## vsg – Visgun, isoform E, Drosophila melanogaster

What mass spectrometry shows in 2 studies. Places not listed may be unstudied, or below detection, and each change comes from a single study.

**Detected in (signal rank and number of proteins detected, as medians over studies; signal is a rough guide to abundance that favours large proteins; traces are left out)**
- prepupa | no. 3800 of 6900 (1 study)

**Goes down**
- POLγ exonuclease-deficient mtDNA mutator vs tamas wild-type control [fat body of third instar Drosophila melanogaster larvae]: 2.9× (n=4)
- heterozygous atg2 mutation vs mtDNA mutator alone [whole third instar Drosophila melanogaster larvae]: 1.9× (n=4)